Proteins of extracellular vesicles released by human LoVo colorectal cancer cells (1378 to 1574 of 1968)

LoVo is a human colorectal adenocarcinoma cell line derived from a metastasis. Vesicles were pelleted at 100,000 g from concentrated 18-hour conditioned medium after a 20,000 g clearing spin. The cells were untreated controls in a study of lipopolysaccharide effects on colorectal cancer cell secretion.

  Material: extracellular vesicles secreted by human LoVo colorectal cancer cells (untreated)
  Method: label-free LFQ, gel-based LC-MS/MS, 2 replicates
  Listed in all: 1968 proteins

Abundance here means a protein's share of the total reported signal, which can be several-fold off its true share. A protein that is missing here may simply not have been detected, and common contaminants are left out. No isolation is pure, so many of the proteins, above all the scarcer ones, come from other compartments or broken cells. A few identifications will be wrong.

1378. SYNE1, Nesprin-1; 28 ppm, detected in 1 of 2, known location: nucleus and cytoplasm
1379. CMTM4, CKLF-like MARVEL transmembrane domain-containing protein 4; 28 ppm, detected in 1 of 2, known location: membrane
1380. TM9SF3, Transmembrane 9 superfamily member 3; 28 ppm, detected in 1 of 2, known location: membrane
1381. DAG1, Dystroglycan 1; 28 ppm, detected in 1 of 2, known location: secreted and extracellular space
1382. DENR, Density-regulated protein; 28 ppm, detected in 1 of 2, known location: cytoplasm
1383. GM2A, Ganglioside GM2 activator; 28 ppm, detected in 1 of 2, known location: lysosome
1384. GBE1, 1,4-alpha-glucan-branching enzyme; 28 ppm, detected in 1 of 2
1385. ESYT1, Extended synaptotagmin-1; 28 ppm, detected in 1 of 2, known location: endoplasmic reticulum and cell membrane
1386. EPB41L1, Band 4.1-like protein 1; 28 ppm, detected in 1 of 2, known location: cytoplasm and cytoskeleton
1387. CMAS, N-acylneuraminate cytidylyltransferase; 28 ppm, detected in 1 of 2, known location: nucleus
1388. DBN1, Drebrin; 27 ppm, detected in 1 of 2, known location: cytoplasm and cell projection
1389. AKR7A2, Aflatoxin B1 aldehyde reductase member 2; 27 ppm, detected in 1 of 2, known location: mitochondrion and Golgi
1390. COPS6, COP9 signalosome complex subunit 6; 27 ppm, detected in 1 of 2, known location: nucleus and cytoplasm
1391. THOC2, THO complex subunit 2; 27 ppm, known location: nucleus and cytoplasm
1392. BAX, Apoptosis regulator BAX; 27 ppm, detected in 1 of 2, known location: mitochondrion and cytoplasm
1393. GAA, Lysosomal alpha-glucosidase; 27 ppm, detected in 1 of 2, known location: lysosome
1394. CYP2S1, Cytochrome P450 2S1; 27 ppm, detected in 1 of 2, known location: endoplasmic reticulum and microsome membrane
1395. GLRX, Glutaredoxin-1; 27 ppm, detected in 1 of 2, known location: cytoplasm
1396. ZFR, Zinc finger RNA-binding protein; 27 ppm, detected in 1 of 2, known location: nucleus and cytoplasm
1397. LAMTOR2, Ragulator complex protein LAMTOR2; 27 ppm, detected in 1 of 2, known location: late endosome membrane and lysosome
1398. SEPTIN8, Septin-8; 27 ppm, detected in 1 of 2, known location: cytoplasm and cytoskeleton
1399. U2AF2, Splicing factor U2AF 65 kDa subunit; 27 ppm, detected in 1 of 2, known location: nucleus
1400. INTS13, Integrator complex subunit 13; 27 ppm, known location: nucleus and cytoplasm
1401. ENDOD1, Endonuclease domain-containing 1 protein; 27 ppm, known location: secreted
1402. DDX46, Probable ATP-dependent RNA helicase DDX46; 27 ppm, known location: nucleus and cajal body
1403. SAFB, Scaffold attachment factor B1; 27 ppm, detected in 1 of 2, known location: nucleus
1404. SEC13, Protein SEC13 homolog; 27 ppm, detected in 1 of 2, known location: cytoplasmic vesicle and copii-coated vesicle membrane
1405. CLINT1, Clathrin interactor 1; 27 ppm, detected in 1 of 2, known location: cytoplasm and perinuclear region
1406. TMED9, Transmembrane emp24 domain-containing protein 9; 27 ppm, known location: endoplasmic reticulum and Golgi
1407. RAB8B, Ras-related protein Rab-8B; 26 ppm, known location: cell membrane and cytoplasmic vesicle
1408. HGS, Hepatocyte growth factor-regulated tyrosine kinase substrate; 26 ppm, detected in 1 of 2, known location: cytoplasm and early endosome membrane
1409. EXOSC8, Exosome complex component RRP43; 26 ppm, known location: cytoplasm and nucleus
1410. SH3GL1/SH3GL2, Endophilin-A2; 26 ppm, detected in 1 of 2, known location: cytoplasm and early endosome membrane
1411. LRRC59, Leucine-rich repeat-containing protein 59; 26 ppm, detected in 1 of 2, known location: microsome membrane and endoplasmic reticulum
1412. SNRPF, Small nuclear ribonucleoprotein F; 26 ppm, known location: cytoplasm and cytosol
1413. NOP10, H/ACA ribonucleoprotein complex subunit 3; 26 ppm, detected in 1 of 2, known location: nucleus and nucleolus
1414. IDI1/IDI2, Isopentenyl-diphosphate Delta-isomerase 1; 26 ppm, detected in 1 of 2, known location: peroxisome
1415. TBL1XR1/TBL1X/TBL1Y, F-box-like/WD repeat-containing protein TBL1XR1; 26 ppm, known location: nucleus
1416. STMN1, Stathmin; 26 ppm, detected in 1 of 2, known location: cytoplasm and cytoskeleton
1417. DHX16, Pre-mRNA-splicing factor ATP-dependent RNA helicase DHX16; 25 ppm, known location: nucleus and nucleoplasm
1418. RNMT, mRNA cap guanine-N(7) methyltransferase; 25 ppm, detected in 1 of 2, known location: nucleus
1419. POLR2E, DNA-directed RNA polymerases I, II, and III subunit RPABC1; 25 ppm, detected in 1 of 2, known location: nucleus and nucleolus
1420. ZNF207, BUB3-interacting and GLEBS motif-containing protein ZNF207; 25 ppm, detected in 1 of 2, known location: nucleus and chromosome
1421. ANP32B, Acidic leucine-rich nuclear phosphoprotein 32 family member B; 25 ppm, detected in 1 of 2, known location: nucleus and cytoplasm
1422. ATP2C1, Calcium-transporting ATPase type 2C member 1; 25 ppm, known location: Golgi
1423. SLC7A1, High affinity cationic amino acid transporter 1; 25 ppm, detected in 1 of 2, known location: cell membrane
1424. HAPLN3, Hyaluronan and proteoglycan link protein 3; 25 ppm, detected in 1 of 2, known location: secreted and extracellular space
1425. SEMA3C, Semaphorin-3C; 25 ppm, detected in 1 of 2, known location: secreted
1426. PPCS, Phosphopantothenate--cysteine ligase; 25 ppm, detected in 1 of 2
1427. SMCHD1, Structural maintenance of chromosomes flexible hinge domain-containing protein 1; 25 ppm, known location: chromosome
1428. CRLF3, Cytokine receptor-like factor 3; 25 ppm, detected in 1 of 2, known location: cytoplasm
1429. MLEC, Malectin; 25 ppm, detected in 1 of 2, known location: endoplasmic reticulum
1430. EML2, Echinoderm microtubule-associated protein-like 2; 25 ppm, detected in 1 of 2, known location: cytoplasm and cytoskeleton
1431. LLGL2, LLGL scribble cell polarity complex component 2; 25 ppm, detected in 1 of 2, known location: cytoplasm
1432. ACP1, Low molecular weight phosphotyrosine protein phosphatase; 25 ppm, detected in 1 of 2, known location: cytoplasm
1433. NT5DC1, 5'-nucleotidase domain-containing protein 1; 24 ppm, detected in 1 of 2
1434. PLXNA1, Plexin-A1; 24 ppm, known location: cell membrane
1435. FXR1, RNA-binding protein FXR1; 24 ppm, detected in 1 of 2, known location: cytoplasm and cytoplasmic ribonucleoprotein granule
1436. PHF5A, PHD finger-like domain-containing protein 5A; 24 ppm, detected in 1 of 2, known location: nucleus
1437. PIN4, Peptidyl-prolyl cis-trans isomerase NIMA-interacting 4; 24 ppm, detected in 1 of 2, known location: nucleus and nucleolus
1438. PFDN1, Prefoldin subunit 1; 24 ppm, detected in 1 of 2
1439. BCCIP, BRCA2 and CDKN1A-interacting protein; 24 ppm, known location: nucleus and cytoplasm
1440. ABCB1/ABCB4/ABCB11, ATP-dependent translocase ABCB1; 24 ppm, known location: cell membrane and apical cell membrane
1441. MELTF, Melanotransferrin; 24 ppm, detected in 1 of 2, known location: cell membrane
1442. AK1/AK5, Adenylate kinase isoenzyme 1; 23 ppm, detected in 1 of 2, known location: cytoplasm
1443. MARK2, Serine/threonine-protein kinase MARK2; 23 ppm, detected in 1 of 2, known location: cell membrane and cytoplasm
1444. TOR1B, Torsin-1B; 23 ppm, detected in 1 of 2, known location: endoplasmic reticulum and nucleus
1445. ZDHHC5, Palmitoyltransferase ZDHHC5; 23 ppm, detected in 1 of 2, known location: cell membrane and synapse
1446. RAD23B, UV excision repair protein RAD23 homolog B; 23 ppm, detected in 1 of 2, known location: nucleus and cytoplasm
1447. SCAMP1, Secretory carrier-associated membrane protein 1; 23 ppm, detected in 1 of 2, known location: Golgi and recycling endosome membrane
1448. OPTN, Optineurin; 23 ppm, known location: cytoplasm and perinuclear region
1449. U2SURP, U2 snRNP-associated SURP motif-containing protein; 23 ppm, known location: nucleus
1450. LMNB2, Lamin-B2; 23 ppm, detected in 1 of 2, known location: nucleus
1451. TP53BP1, TP53-binding protein 1; 22 ppm, detected in 1 of 2, known location: nucleus and chromosome
1452. EPHA4, Ephrin type-A receptor 4; 22 ppm, detected in 1 of 2, known location: cell membrane and cell projection
1453. WASF2, Actin-binding protein WASF2; 22 ppm, detected in 1 of 2, known location: cytoplasm and cytoskeleton
1454. LSS, Lanosterol synthase; 22 ppm, known location: endoplasmic reticulum
1455. GSTK1, Glutathione S-transferase kappa 1; 22 ppm, detected in 1 of 2, known location: peroxisome
1456. CLDND1, Claudin domain-containing protein 1; 22 ppm, detected in 1 of 2, known location: cell junction and tight junction
1457. DUT, Deoxyuridine 5'-triphosphate nucleotidohydrolase, mitochondrial; 22 ppm, known location: nucleus and mitochondrion
1458. EDC4, Enhancer of mRNA-decapping protein 4; 22 ppm, detected in 1 of 2, known location: cytoplasm and p-body
1459. ATP6V1G1/ATP6V1G2, V-type proton ATPase subunit G 1; 22 ppm, detected in 1 of 2, known location: apical cell membrane
1460. XRN2, 5'-3' exoribonuclease 2; 22 ppm, detected in 1 of 2, known location: nucleus and nucleolus
1461. GSK3B, Glycogen synthase kinase-3 beta; 22 ppm, detected in 1 of 2, known location: cytoplasm and nucleus
1462. ARRB1, Beta-arrestin-1; 22 ppm, detected in 1 of 2, known location: cytoplasm and nucleus
1463. CPNE1, Copine-1; 22 ppm, known location: nucleus and cytoplasm
1464. STAG2, Cohesin subunit SA-2; 22 ppm, detected in 1 of 2, known location: nucleus and chromosome
1465. ECH1, Delta(3,5)-Delta(2,4)-dienoyl-CoA isomerase, mitochondrial; 22 ppm, known location: mitochondrion and peroxisome
1466. MTPN, Myotrophin; 22 ppm, detected in 1 of 2, known location: cytoplasm and nucleus
1467. LAMTOR1, Ragulator complex protein LAMTOR1; 22 ppm, detected in 1 of 2, known location: lysosome and late endosome membrane
1468. SUPT5H, Transcription elongation factor SPT5; 22 ppm, detected in 1 of 2, known location: nucleus
1469. NUP88, Nuclear pore complex protein Nup88; 22 ppm, known location: nucleus and nuclear pore complex
1470. THOC6, THO complex subunit 6; 22 ppm, detected in 1 of 2, known location: nucleus
1471. KPNA3, Importin subunit alpha-4; 22 ppm, detected in 1 of 2, known location: cytoplasm and nucleus
1472. SLC35B2, Adenosine 3'-phospho 5'-phosphosulfate transporter 1; 22 ppm, detected in 1 of 2, known location: Golgi
1473. PLAU, Urokinase-type plasminogen activator; 22 ppm, detected in 1 of 2, known location: secreted
1474. MYH10, Myosin-10; 22 ppm, detected in 1 of 2, known location: cell projection and lamellipodium
1475. FN3KRP, Ketosamine-3-kinase; 22 ppm, detected in 1 of 2
1476. PACSIN3, Protein kinase C and casein kinase substrate in neurons protein 3; 22 ppm, known location: cytoplasm and cell membrane
1477. DCAF7, DDB1- and CUL4-associated factor 7; 22 ppm, detected in 1 of 2, known location: cytoplasm and nucleus
1478. MCM3, DNA replication licensing factor MCM3; 22 ppm, known location: nucleus and chromosome
1479. TPM4, Tropomyosin alpha-4 chain; 22 ppm, detected in 1 of 2, known location: cytoplasm and cytoskeleton
1480. IQGAP3, Ras GTPase-activating-like protein IQGAP3; 22 ppm, detected in 1 of 2
1481. EXOC4, Exocyst complex component 4; 21 ppm, known location: midbody and midbody ring
1482. DDB2, DNA damage-binding protein 2; 21 ppm, detected in 1 of 2, known location: nucleus and chromosome
1483. NOMO1, BOS complex subunit NOMO1; 21 ppm, detected in 1 of 2, known location: endoplasmic reticulum
1484. SNU13, NHP2-like protein 1; 21 ppm, detected in 1 of 2, known location: nucleus and nucleolus
1485. MYO1B, Unconventional myosin-Ib; 21 ppm
1486. CTH, Cystathionine gamma-lyase; 21 ppm, known location: cytoplasm
1487. TTYH3, Protein tweety homolog 3; 21 ppm, detected in 1 of 2, known location: cell membrane
1488. RRS1, Ribosome biogenesis regulatory protein homolog; 21 ppm, detected in 1 of 2, known location: nucleus and nucleolus
1489. EIF4H, Eukaryotic translation initiation factor 4H; 21 ppm, detected in 1 of 2, known location: cytoplasm and perinuclear region
1490. NHLRC2, NHL repeat-containing protein 2; 21 ppm, known location: cytoplasm and cytosol
1491. NCOA4, Nuclear receptor coactivator 4; 21 ppm, detected in 1 of 2, known location: cytoplasmic vesicle and autophagosome
1492. NRP1, Neuropilin-1; 21 ppm, known location: secreted and mitochondrion
1493. GTPBP4, GTP-binding protein 4; 21 ppm, detected in 1 of 2, known location: nucleus and nucleolus
1494. TRIP10, Cdc42-interacting protein 4; 21 ppm, detected in 1 of 2, known location: cytoplasm and cytoskeleton
1495. RABGAP1/RABGAP1L, Rab GTPase-activating protein 1; 21 ppm, known location: cytoplasm and cytosol
1496. DDT/DDTL, D-dopachrome decarboxylase; 21 ppm, detected in 1 of 2, known location: cytoplasm
1497. FAM98B, Protein FAM98B; 21 ppm, detected in 1 of 2, known location: nucleus and cytoplasm
1498. EPS8L3, Epidermal growth factor receptor kinase substrate 8-like protein 3; 21 ppm, detected in 1 of 2, known location: cytoplasm
1499. PRSS22, Brain-specific serine protease 4; 20 ppm, detected in 1 of 2, known location: secreted
1500. USP15, Ubiquitin carboxyl-terminal hydrolase 15; 20 ppm, known location: cytoplasm and nucleus
1501. UBA5, Ubiquitin-like modifier-activating enzyme 5; 20 ppm, detected in 1 of 2, known location: cytoplasm and nucleus
1502. EPHB3/EPHA6, Ephrin type-B receptor 3; 20 ppm, detected in 1 of 2, known location: cell membrane and cell projection
1503. G3BP2, Ras GTPase-activating protein-binding protein 2; 20 ppm, detected in 1 of 2, known location: cytoplasm and stress granule
1504. ZDHHC20, Palmitoyltransferase ZDHHC20; 20 ppm, detected in 1 of 2, known location: Golgi and cell membrane
1505. POLR1C, DNA-directed RNA polymerases I and III subunit RPAC1; 20 ppm, detected in 1 of 2, known location: nucleus and nucleolus
1506. METAP2, Methionine aminopeptidase 2; 20 ppm, detected in 1 of 2, known location: cytoplasm
1507. ME2, NAD-dependent malic enzyme, mitochondrial; 20 ppm, known location: mitochondrion
1508. LRRC1, Leucine-rich repeat-containing protein 1; 20 ppm, known location: cytoplasm and membrane
1509. METAP1, Methionine aminopeptidase 1; 20 ppm, detected in 1 of 2, known location: cytoplasm
1510. C2orf72, Uncharacterized protein C2orf72; 20 ppm, detected in 1 of 2
1511. BPNT1, 3'(2'),5'-bisphosphate nucleotidase 1; 20 ppm, detected in 1 of 2
1512. TAF15, TATA-binding protein-associated factor 2N; 20 ppm, detected in 1 of 2, known location: nucleus and cytoplasm
1513. TCOF1, Treacle protein; 20 ppm, detected in 1 of 2, known location: nucleus and nucleolus
1514. STUB1, E3 ubiquitin-protein ligase CHIP; 20 ppm, detected in 1 of 2, known location: cytoplasm and nucleus
1515. AFDN, Afadin; 20 ppm, detected in 1 of 2, known location: cell junction and adherens junction
1516. CDH3, Cadherin-3; 20 ppm, detected in 1 of 2, known location: cell membrane
1517. FLVCR1, Choline/ethanolamine transporter FLVCR1; 20 ppm, detected in 1 of 2, known location: cell membrane and mitochondrion
1518. EXOSC4, Exosome complex component RRP41; 20 ppm, detected in 1 of 2, known location: cytoplasm and nucleus
1519. RPRD1B, Regulation of nuclear pre-mRNA domain-containing protein 1B; 20 ppm, detected in 1 of 2, known location: nucleus
1520. TMEM165, Putative divalent cation/proton antiporter TMEM165; 19 ppm, detected in 1 of 2, known location: Golgi
1521. TMBIM1, Protein lifeguard 3; 19 ppm, detected in 1 of 2, known location: membrane and lysosome
1522. UAP1, UDP-N-acetylhexosamine pyrophosphorylase; 19 ppm, detected in 1 of 2, known location: cytoplasm and cytosol
1523. NHP2, H/ACA ribonucleoprotein complex subunit 2; 19 ppm, detected in 1 of 2, known location: nucleus and nucleolus
1524. DLG3, Disks large homolog 3; 19 ppm, detected in 1 of 2
1525. FN3K, Fructosamine-3-kinase; 19 ppm, detected in 1 of 2
1526. NRAS, GTPase NRas; 19 ppm, detected in 1 of 2, known location: cell membrane and Golgi
1527. MMP15, Matrix metalloproteinase-15; 19 ppm, detected in 1 of 2, known location: membrane
1528. AGR3, Anterior gradient protein 3; 19 ppm, detected in 1 of 2, known location: endoplasmic reticulum
1529. TRAPPC3, Trafficking protein particle complex subunit 3; 19 ppm, detected in 1 of 2, known location: Golgi and endoplasmic reticulum
1530. TGOLN2, Trans-Golgi network integral membrane protein 2; 19 ppm, detected in 1 of 2, known location: cell membrane and Golgi
1531. OARD1, ADP-ribose glycohydrolase OARD1; 19 ppm, detected in 1 of 2, known location: nucleus and nucleoplasm
1532. TNFRSF10B, Tumor necrosis factor receptor superfamily member 10B; 19 ppm, detected in 1 of 2, known location: membrane
1533. CARMIL1, F-actin-uncapping protein LRRC16A; 19 ppm, detected in 1 of 2, known location: cytoplasm and cytoskeleton
1534. HDAC1, Histone deacetylase 1; 19 ppm, detected in 1 of 2, known location: nucleus
1535. SWAP70, Switch-associated protein 70; 19 ppm, detected in 1 of 2, known location: cytoplasm and cell membrane
1536. METRNL, Meteorin-like protein; 19 ppm, detected in 1 of 2, known location: secreted
1537. RAB18, Ras-related protein Rab-18; 19 ppm, detected in 1 of 2, known location: endoplasmic reticulum and Golgi
1538. USP10, Ubiquitin carboxyl-terminal hydrolase 10; 19 ppm, detected in 1 of 2, known location: cytoplasm and nucleus
1539. EXT2, Exostosin-2; 18 ppm, detected in 1 of 2, known location: Golgi and endoplasmic reticulum
1540. ERBIN, Erbin; 18 ppm, detected in 1 of 2, known location: cell junction and hemidesmosome
1541. WDR5, WD repeat-containing protein 5; 18 ppm, detected in 1 of 2, known location: nucleus
1542. COLGALT1, Procollagen galactosyltransferase 1; 18 ppm, detected in 1 of 2, known location: endoplasmic reticulum
1543. HEBP2, Heme-binding protein 2; 18 ppm, detected in 1 of 2, known location: cytoplasm and mitochondrion
1544. RAB5B, Ras-related protein Rab-5B; 18 ppm, detected in 1 of 2, known location: cell membrane and early endosome membrane
1545. RBM25, RNA-binding protein 25; 18 ppm, detected in 1 of 2, known location: nucleus and cytoplasm
1546. RFC3, Replication factor C subunit 3; 18 ppm, detected in 1 of 2, known location: nucleus
1547. ARIH2, E3 ubiquitin-protein ligase ARIH2; 18 ppm, detected in 1 of 2, known location: nucleus and cytoplasm
1548. TIGAR, Fructose-2,6-bisphosphatase TIGAR; 18 ppm, detected in 1 of 2, known location: cytoplasm and nucleus
1549. MAPK14, Mitogen-activated protein kinase 14; 18 ppm, detected in 1 of 2, known location: cytoplasm and nucleus
1550. GTF2I/GTF2IRD2/GTF2IRD2B, General transcription factor II-I; 18 ppm, detected in 1 of 2, known location: cytoplasm and nucleus
1551. YIPF6, Protein YIPF6; 18 ppm, detected in 1 of 2, known location: Golgi
1552. RNF149, E3 ubiquitin-protein ligase RNF149; 18 ppm, detected in 1 of 2, known location: membrane
1553. NUP43, Nucleoporin Nup43; 18 ppm, known location: chromosome and centromere
1554. CDC5L, Cell division cycle 5-like protein; 18 ppm, detected in 1 of 2, known location: nucleus and cytoplasm
1555. NPLOC4, Nuclear protein localization protein 4 homolog; 17 ppm, detected in 1 of 2, known location: cytoplasm and cytosol
1556. NDRG2, Protein NDRG2; 17 ppm, detected in 1 of 2, known location: cytoplasm and perinuclear region
1557. AIP, AH receptor-interacting protein; 17 ppm, detected in 1 of 2, known location: cytoplasm
1558. DNAJB11, DnaJ homolog subfamily B member 11; 17 ppm, detected in 1 of 2, known location: endoplasmic reticulum
1559. ITGB5, Integrin beta-5; 17 ppm, detected in 1 of 2, known location: cell membrane
1560. UCHL5, Ubiquitin carboxyl-terminal hydrolase isozyme L5; 17 ppm, detected in 1 of 2, known location: cytoplasm and nucleus
1561. SRGAP2/SRGAP2C, SLIT-ROBO Rho GTPase-activating protein 2; 17 ppm, detected in 1 of 2, known location: cell membrane and cell projection
1562. BRCC3, Lys-63-specific deubiquitinase BRCC36; 17 ppm, detected in 1 of 2, known location: nucleus and cytoplasm
1563. CCAR1, Cell division cycle and apoptosis regulator protein 1; 17 ppm, detected in 1 of 2, known location: cytoplasm and perinuclear region
1564. PLIN3, Perilipin-3; 17 ppm, detected in 1 of 2, known location: lipid droplet and endosome membrane
1565. ANAPC7, Anaphase-promoting complex subunit 7; 17 ppm, detected in 1 of 2, known location: cytoplasm and cytoskeleton
1566. TUFM, Elongation factor Tu, mitochondrial; 17 ppm, detected in 1 of 2, known location: mitochondrion
1567. DCAF1, DDB1- and CUL4-associated factor 1; 17 ppm, detected in 1 of 2, known location: cytoplasm and nucleus
1568. CSNK2A2, Casein kinase II subunit alpha'; 17 ppm, detected in 1 of 2, known location: nucleus and cytoplasm
1569. DNAJC7, DnaJ homolog subfamily C member 7; 17 ppm, detected in 1 of 2, known location: cytoplasm and nucleus
1570. SCPEP1, Retinoid-inducible serine carboxypeptidase; 17 ppm, detected in 1 of 2, known location: secreted
1571. PELP1, Proline-, glutamic acid- and leucine-rich protein 1; 16 ppm, detected in 1 of 2, known location: nucleus and nucleolus
1572. TPRG1L, Tumor protein p63-regulated gene 1-like protein; 16 ppm, detected in 1 of 2, known location: cytoplasmic vesicle and secretory vesicle
1573. UBAP2L, Ubiquitin-associated protein 2-like; 16 ppm, detected in 1 of 2, known location: nucleus and chromosome
1574. ARHGEF1, Rho guanine nucleotide exchange factor 1; 16 ppm, detected in 1 of 2, known location: cytoplasm and membrane